## anon-WO0140519.112 – Peptidase S1 domain-containing protein, Drosophila melanogaster

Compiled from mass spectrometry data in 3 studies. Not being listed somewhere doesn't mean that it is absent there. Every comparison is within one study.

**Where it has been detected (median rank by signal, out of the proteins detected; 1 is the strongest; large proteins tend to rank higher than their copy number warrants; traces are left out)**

larva  rank 1500 of 5100 (2 studies, 1400 to 1600)
prepupa  rank 2900 of 6900 (1 study)

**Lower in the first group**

dissected guts of adult female Drosophila melanogaster | P. entomophila infection (16 h) vs uninfected | quantified only in female uninfected (n=5)
whole third instar Drosophila melanogaster larvae | POLγ exonuclease-deficient mtDNA mutator vs tamas wild-type control | 5.3-fold (n=4)